Bordetella pertussis DNA polymerase III subunit alpha (dnaE) [Q7VWC8]

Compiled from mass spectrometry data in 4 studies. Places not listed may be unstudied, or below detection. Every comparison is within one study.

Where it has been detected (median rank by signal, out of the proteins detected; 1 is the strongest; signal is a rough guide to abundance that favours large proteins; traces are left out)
  cultured cells | rank 1200 of 1900 (2 studies, 930 to 1500)

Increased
  Bordetella pertussis Tohama I cultured in Steiner-Scholte medium | hfq deletion vs wild type, both in iron-depleted medium | 29-fold (n=4)
  Bordetella pertussis Tohama I cultured in Steiner-Scholte medium | iron-depleted vs iron-replete medium, hfq mutant | 240-fold (n=4)

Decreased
  Bordetella pertussis Tohama I cultured in Steiner-Scholte medium | hfq deletion vs wild type, both in iron-replete medium | 8.8-fold (n=4)
  Bordetella pertussis Tohama I bacterial cells grown in Stainer-Scholte medium | JN1 rplN 5'-UTR mutant vs wild type | 1.7-fold (n=3)